== RA16 (Alpha-amylase/trypsin inhibitor RA16) in Oryza sativa ==

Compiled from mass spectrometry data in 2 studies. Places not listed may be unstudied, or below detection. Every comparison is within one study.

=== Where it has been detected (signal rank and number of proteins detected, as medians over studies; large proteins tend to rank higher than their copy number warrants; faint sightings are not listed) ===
- seed: #130 of 6000 (1 study)

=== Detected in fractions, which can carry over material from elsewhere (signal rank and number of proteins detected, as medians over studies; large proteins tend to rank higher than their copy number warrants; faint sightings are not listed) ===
- mature grain, starch granules: #34 of 1200 (1 study)

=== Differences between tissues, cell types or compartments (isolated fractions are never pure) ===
- seed vs leaf, in Oryza sativa: quantified only in seed (n=3)